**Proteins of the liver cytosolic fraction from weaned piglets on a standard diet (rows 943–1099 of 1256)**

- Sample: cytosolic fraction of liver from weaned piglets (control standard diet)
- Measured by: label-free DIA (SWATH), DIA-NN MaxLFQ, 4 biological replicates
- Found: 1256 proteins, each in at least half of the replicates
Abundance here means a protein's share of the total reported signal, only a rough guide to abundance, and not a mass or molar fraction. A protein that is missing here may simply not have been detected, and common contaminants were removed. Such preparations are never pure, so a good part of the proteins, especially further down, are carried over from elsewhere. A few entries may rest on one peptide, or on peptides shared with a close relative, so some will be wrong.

{"rank": 943, "gene": "DHX9", "description": "", "share (ppm)": 120, "detected_in": "4/4"}
{"rank": 944, "gene": "PRKAR1A", "description": "", "share (ppm)": 110, "detected_in": "4/4"}
{"rank": 945, "gene": "CSDE1", "description": "", "share (ppm)": 110, "detected_in": "4/4"}
{"rank": 946, "gene": "EIF3J", "description": "", "share (ppm)": 110, "detected_in": "4/4"}
{"rank": 947, "gene": "MSN", "description": "", "share (ppm)": 110, "detected_in": "4/4"}
{"rank": 948, "gene": "DBNL", "description": "", "share (ppm)": 110, "detected_in": "4/4"}
{"rank": 949, "gene": "PPM1A", "description": "", "share (ppm)": 110, "detected_in": "4/4"}
{"rank": 950, "gene": "PSMD7", "description": "", "share (ppm)": 110, "detected_in": "4/4"}
{"rank": 951, "gene": "MYG1", "description": "", "share (ppm)": 110, "detected_in": "4/4"}
{"rank": 952, "gene": "SMS", "description": "", "share (ppm)": 110, "detected_in": "4/4"}
{"rank": 953, "gene": "EIF3L", "description": "", "share (ppm)": 110, "detected_in": "4/4"}
{"rank": 954, "gene": "PSMD8", "description": "", "share (ppm)": 110, "detected_in": "4/4"}
{"rank": 955, "gene": "DNPEP", "description": "", "share (ppm)": 110, "detected_in": "4/4"}
{"rank": 956, "gene": "GUK1", "description": "", "share (ppm)": 110, "detected_in": "3/4"}
{"rank": 957, "gene": "GORASP2", "description": "", "share (ppm)": 110, "detected_in": "4/4"}
{"rank": 958, "gene": "NSUN2", "description": "", "share (ppm)": 110, "detected_in": "4/4"}
{"rank": 959, "gene": "RNF114", "description": "", "share (ppm)": 110, "detected_in": "4/4"}
{"rank": 960, "gene": "EIF2A", "description": "", "share (ppm)": 110, "detected_in": "4/4"}
{"rank": 961, "gene": "POSTN", "description": "", "share (ppm)": 110, "detected_in": "4/4"}
{"rank": 962, "gene": "LOC106504545", "description": "Serpin domain-containing protein", "share (ppm)": 110, "detected_in": "3/4"}
{"rank": 963, "gene": "BZW1", "description": "", "share (ppm)": 110, "detected_in": "4/4"}
{"rank": 964, "gene": "SH3BGRL3", "description": "", "share (ppm)": 110, "detected_in": "4/4"}
{"rank": 965, "gene": "FGG", "description": "", "share (ppm)": 110, "detected_in": "4/4"}
{"rank": 966, "gene": "AMPD2", "description": "", "share (ppm)": 110, "detected_in": "4/4"}
{"rank": 967, "gene": "PECR", "description": "", "share (ppm)": 110, "detected_in": "4/4"}
{"rank": 968, "gene": "NAGA", "description": "", "share (ppm)": 110, "detected_in": "4/4"}
{"rank": 969, "gene": "PSMB9", "description": "", "share (ppm)": 110, "detected_in": "4/4"}
{"rank": 970, "gene": "FAM98B", "description": "", "share (ppm)": 110, "detected_in": "4/4"}
{"rank": 971, "gene": "CSNK2A1", "description": "", "share (ppm)": 110, "detected_in": "4/4"}
{"rank": 972, "gene": "CRKL", "description": "", "share (ppm)": 110, "detected_in": "4/4"}
{"rank": 973, "gene": "VWA5A", "description": "", "share (ppm)": 110, "detected_in": "4/4"}
{"rank": 974, "gene": "PAIP1", "description": "", "share (ppm)": 110, "detected_in": "4/4"}
{"rank": 975, "gene": "TBCD", "description": "", "share (ppm)": 110, "detected_in": "4/4"}
{"rank": 976, "gene": "HSPA1L", "description": "", "share (ppm)": 110, "detected_in": "4/4"}
{"rank": 977, "gene": "VPS29", "description": "", "share (ppm)": 110, "detected_in": "4/4"}
{"rank": 978, "gene": "SERPINB6", "description": "", "share (ppm)": 110, "detected_in": "4/4"}
{"rank": 979, "gene": "MPI", "description": "", "share (ppm)": 110, "detected_in": "4/4"}
{"rank": 980, "gene": "GALE", "description": "", "share (ppm)": 110, "detected_in": "4/4"}
{"rank": 981, "gene": "KCTD12", "description": "", "share (ppm)": 110, "detected_in": "4/4"}
{"rank": 982, "gene": "AP2B1", "description": "", "share (ppm)": 110, "detected_in": "4/4"}
{"rank": 983, "gene": "GLA", "description": "", "share (ppm)": 110, "detected_in": "4/4"}
{"rank": 984, "gene": "ACMSD", "description": "", "share (ppm)": 110, "detected_in": "4/4"}
{"rank": 985, "gene": "C4A", "description": "", "share (ppm)": 110, "detected_in": "4/4"}
{"rank": 986, "gene": "PPP1R1A", "description": "", "share (ppm)": 110, "detected_in": "4/4"}
{"rank": 987, "gene": "OTUB1", "description": "", "share (ppm)": 110, "detected_in": "4/4"}
{"rank": 988, "gene": "EIF3F", "description": "", "share (ppm)": 110, "detected_in": "4/4"}
{"rank": 989, "gene": "TMEM19", "description": "", "share (ppm)": 110, "detected_in": "4/4"}
{"rank": 990, "gene": "POLR1D", "description": "", "share (ppm)": 110, "detected_in": "3/4"}
{"rank": 991, "gene": "MTPN", "description": "", "share (ppm)": 110, "detected_in": "4/4"}
{"rank": 992, "gene": "IDH3A", "description": "", "share (ppm)": 100, "detected_in": "4/4"}
{"rank": 993, "gene": "ACP1", "description": "", "share (ppm)": 100, "detected_in": "4/4"}
{"rank": 994, "gene": "TXNL1", "description": "", "share (ppm)": 100, "detected_in": "4/4"}
{"rank": 995, "gene": "PRODH2", "description": "", "share (ppm)": 100, "detected_in": "4/4"}
{"rank": 996, "gene": "GRB2", "description": "", "share (ppm)": 100, "detected_in": "4/4"}
{"rank": 997, "gene": "RPS5", "description": "", "share (ppm)": 100, "detected_in": "4/4"}
{"rank": 998, "gene": "LRRFIP1", "description": "", "share (ppm)": 100, "detected_in": "4/4"}
{"rank": 999, "gene": "MGAT2", "description": "", "share (ppm)": 100, "detected_in": "4/4"}
{"rank": 1000, "gene": "GOLGB1", "description": "", "share (ppm)": 100, "detected_in": "4/4"}
{"rank": 1001, "gene": "SRSF1", "description": "", "share (ppm)": 100, "detected_in": "4/4"}
{"rank": 1002, "gene": "SRP54", "description": "", "share (ppm)": 100, "detected_in": "4/4"}
{"rank": 1003, "gene": "AAMDC", "description": "", "share (ppm)": 100, "detected_in": "4/4"}
{"rank": 1004, "gene": "ASPA", "description": "", "share (ppm)": 100, "detected_in": "4/4"}
{"rank": 1005, "gene": "LARS1", "description": "", "share (ppm)": 100, "detected_in": "4/4"}
{"rank": 1006, "gene": "MYO1B", "description": "", "share (ppm)": 100, "detected_in": "4/4"}
{"rank": 1007, "gene": "UBA5", "description": "", "share (ppm)": 100, "detected_in": "4/4"}
{"rank": 1008, "gene": "ALYREF", "description": "", "share (ppm)": 100, "detected_in": "4/4"}
{"rank": 1009, "gene": "AP3B1", "description": "", "share (ppm)": 100, "detected_in": "4/4"}
{"rank": 1010, "gene": "TOMM70", "description": "", "share (ppm)": 100, "detected_in": "4/4"}
{"rank": 1011, "gene": "ANXA2", "description": "", "share (ppm)": 100, "detected_in": "4/4"}
{"rank": 1012, "gene": "HCLS1", "description": "", "share (ppm)": 99, "detected_in": "4/4"}
{"rank": 1013, "gene": "PGP", "description": "", "share (ppm)": 99, "detected_in": "3/4"}
{"rank": 1014, "gene": "DAZAP1", "description": "", "share (ppm)": 99, "detected_in": "4/4"}
{"rank": 1015, "gene": "TIMM8A", "description": "", "share (ppm)": 98, "detected_in": "4/4"}
{"rank": 1016, "gene": "SNRPA1", "description": "", "share (ppm)": 98, "detected_in": "3/4"}
{"rank": 1017, "gene": "S100A1", "description": "", "share (ppm)": 98, "detected_in": "4/4"}
{"rank": 1018, "gene": "CSK", "description": "", "share (ppm)": 98, "detected_in": "4/4"}
{"rank": 1019, "gene": "AP2A1", "description": "", "share (ppm)": 98, "detected_in": "4/4"}
{"rank": 1020, "gene": "SF3B2", "description": "", "share (ppm)": 98, "detected_in": "4/4"}
{"rank": 1021, "gene": "PAFAH2", "description": "", "share (ppm)": 97, "detected_in": "4/4"}
{"rank": 1022, "gene": "SH3BGRL", "description": "", "share (ppm)": 97, "detected_in": "4/4"}
{"rank": 1023, "gene": "LPP", "description": "", "share (ppm)": 96, "detected_in": "4/4"}
{"rank": 1024, "gene": "GNE", "description": "", "share (ppm)": 96, "detected_in": "4/4"}
{"rank": 1025, "gene": "ACBD5", "description": "", "share (ppm)": 96, "detected_in": "4/4"}
{"rank": 1026, "gene": "SNTB1", "description": "", "share (ppm)": 96, "detected_in": "4/4"}
{"rank": 1027, "gene": "MAT2B", "description": "", "share (ppm)": 96, "detected_in": "4/4"}
{"rank": 1028, "gene": "LRPPRC", "description": "", "share (ppm)": 96, "detected_in": "4/4"}
{"rank": 1029, "gene": "EIF3K", "description": "", "share (ppm)": 95, "detected_in": "4/4"}
{"rank": 1030, "gene": "PDLIM5", "description": "", "share (ppm)": 95, "detected_in": "4/4"}
{"rank": 1031, "gene": "RPS7", "description": "", "share (ppm)": 95, "detected_in": "4/4"}
{"rank": 1032, "gene": "CAPN2", "description": "", "share (ppm)": 94, "detected_in": "4/4"}
{"rank": 1033, "gene": "KYAT1", "description": "", "share (ppm)": 94, "detected_in": "4/4"}
{"rank": 1034, "gene": "CAPN1", "description": "", "share (ppm)": 94, "detected_in": "4/4"}
{"rank": 1035, "gene": "CNBP", "description": "", "share (ppm)": 94, "detected_in": "4/4"}
{"rank": 1036, "gene": "PXN", "description": "", "share (ppm)": 94, "detected_in": "4/4"}
{"rank": 1037, "gene": "PFDN2", "description": "", "share (ppm)": 93, "detected_in": "4/4"}
{"rank": 1038, "gene": "RCN1", "description": "", "share (ppm)": 93, "detected_in": "4/4"}
{"rank": 1039, "gene": "EIF4E", "description": "", "share (ppm)": 93, "detected_in": "4/4"}
{"rank": 1040, "gene": "FBLN1", "description": "", "share (ppm)": 93, "detected_in": "4/4"}
{"rank": 1041, "gene": "MECR", "description": "", "share (ppm)": 92, "detected_in": "4/4"}
{"rank": 1042, "gene": "PHKG2", "description": "", "share (ppm)": 92, "detected_in": "3/4"}
{"rank": 1043, "gene": "CLYBL", "description": "", "share (ppm)": 92, "detected_in": "4/4"}
{"rank": 1044, "gene": "ATG3", "description": "", "share (ppm)": 92, "detected_in": "4/4"}
{"rank": 1045, "gene": "PALS2", "description": "", "share (ppm)": 91, "detected_in": "4/4"}
{"rank": 1046, "gene": "PMPCB", "description": "", "share (ppm)": 91, "detected_in": "4/4"}
{"rank": 1047, "gene": "ENOPH1", "description": "", "share (ppm)": 91, "detected_in": "4/4"}
{"rank": 1048, "gene": "EHD1", "description": "", "share (ppm)": 91, "detected_in": "4/4"}
{"rank": 1049, "gene": "PPP2R5A", "description": "", "share (ppm)": 91, "detected_in": "4/4"}
{"rank": 1050, "gene": "NACA", "description": "", "share (ppm)": 91, "detected_in": "4/4"}
{"rank": 1051, "gene": "LSM2", "description": "", "share (ppm)": 91, "detected_in": "3/4"}
{"rank": 1052, "gene": "PCNP", "description": "", "share (ppm)": 91, "detected_in": "4/4"}
{"rank": 1053, "gene": "EZR", "description": "", "share (ppm)": 90, "detected_in": "4/4"}
{"rank": 1054, "gene": "EIF2S2", "description": "", "share (ppm)": 90, "detected_in": "4/4"}
{"rank": 1055, "gene": "RNASET2", "description": "", "share (ppm)": 90, "detected_in": "4/4"}
{"rank": 1056, "gene": "PDAP1", "description": "", "share (ppm)": 90, "detected_in": "4/4"}
{"rank": 1057, "gene": "RPL27A", "description": "", "share (ppm)": 89, "detected_in": "4/4"}
{"rank": 1058, "gene": "DEK", "description": "", "share (ppm)": 89, "detected_in": "4/4"}
{"rank": 1059, "gene": "PLIN3", "description": "", "share (ppm)": 89, "detected_in": "4/4"}
{"rank": 1060, "gene": "RPS14", "description": "", "share (ppm)": 88, "detected_in": "4/4"}
{"rank": 1061, "gene": "PM20D2", "description": "", "share (ppm)": 88, "detected_in": "4/4"}
{"rank": 1062, "gene": "EPPK1", "description": "", "share (ppm)": 87, "detected_in": "4/4"}
{"rank": 1063, "gene": "SEC24A", "description": "", "share (ppm)": 87, "detected_in": "4/4"}
{"rank": 1064, "gene": "RPS19", "description": "", "share (ppm)": 87, "detected_in": "3/4"}
{"rank": 1065, "gene": "DDX1", "description": "", "share (ppm)": 87, "detected_in": "4/4"}
{"rank": 1066, "gene": "DHX15", "description": "", "share (ppm)": 87, "detected_in": "4/4"}
{"rank": 1067, "gene": "EIF3B", "description": "", "share (ppm)": 86, "detected_in": "4/4"}
{"rank": 1068, "gene": "CD2AP", "description": "", "share (ppm)": 86, "detected_in": "4/4"}
{"rank": 1069, "gene": "MTMR10", "description": "", "share (ppm)": 86, "detected_in": "4/4"}
{"rank": 1070, "gene": "ARPC1B", "description": "", "share (ppm)": 86, "detected_in": "4/4"}
{"rank": 1071, "gene": "ARPIN", "description": "", "share (ppm)": 85, "detected_in": "3/4"}
{"rank": 1072, "gene": "VPS4B", "description": "", "share (ppm)": 85, "detected_in": "3/4"}
{"rank": 1073, "gene": "OSTF1", "description": "", "share (ppm)": 85, "detected_in": "3/4"}
{"rank": 1074, "gene": "RACK1", "description": "", "share (ppm)": 84, "detected_in": "4/4"}
{"rank": 1075, "gene": "SCRN2", "description": "", "share (ppm)": 84, "detected_in": "4/4"}
{"rank": 1076, "gene": "TRAPPC3L", "description": "", "share (ppm)": 84, "detected_in": "3/4"}
{"rank": 1077, "gene": "CAND2", "description": "", "share (ppm)": 84, "detected_in": "4/4"}
{"rank": 1078, "gene": "OLFML3", "description": "", "share (ppm)": 83, "detected_in": "4/4"}
{"rank": 1079, "gene": "NAGK", "description": "", "share (ppm)": 83, "detected_in": "4/4"}
{"rank": 1080, "gene": "RPS13", "description": "", "share (ppm)": 83, "detected_in": "4/4"}
{"rank": 1081, "gene": "IQGAP1", "description": "", "share (ppm)": 83, "detected_in": "4/4"}
{"rank": 1082, "gene": "PUDP", "description": "", "share (ppm)": 82, "detected_in": "4/4"}
{"rank": 1083, "gene": "FN1", "description": "", "share (ppm)": 82, "detected_in": "4/4"}
{"rank": 1084, "gene": "CORO1A", "description": "", "share (ppm)": 82, "detected_in": "4/4"}
{"rank": 1085, "gene": "FHL1", "description": "", "share (ppm)": 81, "detected_in": "4/4"}
{"rank": 1086, "gene": "ANXA11", "description": "", "share (ppm)": 81, "detected_in": "3/4"}
{"rank": 1087, "gene": "TNPO1", "description": "", "share (ppm)": 81, "detected_in": "4/4"}
{"rank": 1088, "gene": "EIF3G", "description": "", "share (ppm)": 81, "detected_in": "4/4"}
{"rank": 1089, "gene": "SAT2", "description": "", "share (ppm)": 81, "detected_in": "4/4"}
{"rank": 1090, "gene": "ACAD9", "description": "", "share (ppm)": 81, "detected_in": "4/4"}
{"rank": 1091, "gene": "TPK1", "description": "", "share (ppm)": 81, "detected_in": "4/4"}
{"rank": 1092, "gene": "PRMT5", "description": "", "share (ppm)": 80, "detected_in": "4/4"}
{"rank": 1093, "gene": "SCRN3", "description": "", "share (ppm)": 80, "detected_in": "4/4"}
{"rank": 1094, "gene": "FARP1", "description": "", "share (ppm)": 80, "detected_in": "4/4"}
{"rank": 1095, "gene": "HGD", "description": "", "share (ppm)": 80, "detected_in": "2/4"}
{"rank": 1096, "gene": "GYS2", "description": "", "share (ppm)": 79, "detected_in": "4/4"}
{"rank": 1097, "gene": "SEPHS2", "description": "", "share (ppm)": 78, "detected_in": "4/4"}
{"rank": 1098, "gene": "FGGY", "description": "", "share (ppm)": 78, "detected_in": "4/4"}
{"rank": 1099, "gene": "RPS3A", "description": "", "share (ppm)": 78, "detected_in": "4/4"}